Protein disulfide-isomerase C17H9.14c (SPAC17H9.14c), Schizosaccharomyces pombe

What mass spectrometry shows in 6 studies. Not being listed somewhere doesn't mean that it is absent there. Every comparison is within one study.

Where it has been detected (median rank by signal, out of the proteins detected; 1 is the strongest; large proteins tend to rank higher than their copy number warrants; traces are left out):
• cultured cells; rank 300 of 1800 (4 studies, 290 to 350)

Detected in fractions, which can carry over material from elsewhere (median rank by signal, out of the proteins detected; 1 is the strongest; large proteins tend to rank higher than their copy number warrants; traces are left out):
• cultured cells, culture medium; rank 250 of 2800 (1 study)

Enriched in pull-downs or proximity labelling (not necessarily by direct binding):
• Epe1-GFP pull-down vs untagged control — anti-GFP pull-downs from Schizosaccharomyces pombe cells — 2.1× (n=3)